**Drosophila melanogaster Drip – Aquaporin**

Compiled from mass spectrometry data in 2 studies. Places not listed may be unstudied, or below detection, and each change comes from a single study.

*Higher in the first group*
* POLγ exonuclease-deficient mtDNA mutator vs tamas wild-type control [fat body of third instar Drosophila melanogaster larvae]: 6.2× (n=4)
* POLγ exonuclease-deficient mtDNA mutator vs tamas wild-type control [whole third instar Drosophila melanogaster larvae]: 1.9× (n=4)

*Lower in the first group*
* P. entomophila infection (16 h) vs uninfected [dissected guts of adult male Drosophila melanogaster]: 1.7× (n=5)
* P. entomophila infection (16 h) vs uninfected [dissected guts of adult female Drosophila melanogaster]: 2.5× (n=5)